Oryza sativa Os09g0408600 (Dihydrolipoamide acetyltransferase component of pyruvate dehydrogenase complex)

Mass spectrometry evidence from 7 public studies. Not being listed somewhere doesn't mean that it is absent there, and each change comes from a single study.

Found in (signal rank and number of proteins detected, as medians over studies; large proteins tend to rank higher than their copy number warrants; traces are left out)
* leaf  #2900 of 7700 (4 studies, 2000 to 5500)
* seedling  #2400 of 4200 (1 study)
* shoot  #2500 of 4300 (1 study)
* shoot (Oryza sativa with Rhizoctonia solani)  #2500 of 4300 (1 study)

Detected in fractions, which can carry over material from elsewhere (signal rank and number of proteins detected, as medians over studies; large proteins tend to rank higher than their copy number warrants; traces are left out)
* leaf, plasma membrane  #330 of 2000 (1 study)